== Sulfite reductase, beta subunit (Hemoprotein with two 4Fe-4S domains) (cysI1) in Cupriavidus necator ==

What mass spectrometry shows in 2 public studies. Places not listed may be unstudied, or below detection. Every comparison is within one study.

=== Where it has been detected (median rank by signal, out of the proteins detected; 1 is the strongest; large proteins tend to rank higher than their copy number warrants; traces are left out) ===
cultured cells | #480 of 3100 (2 studies, 470 to 500)

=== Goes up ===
dilution rate 0.25 per h vs 0.05 per h, both fructose-limited, in Cupriavidus necator H16 cells from substrate-limited chemostats: 2.3x (n=4)

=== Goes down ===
5% CO2 vs 0.05% CO2, in Cupriavidus necator H16 strain 2071 autotrophic cultures: 2x (n=3)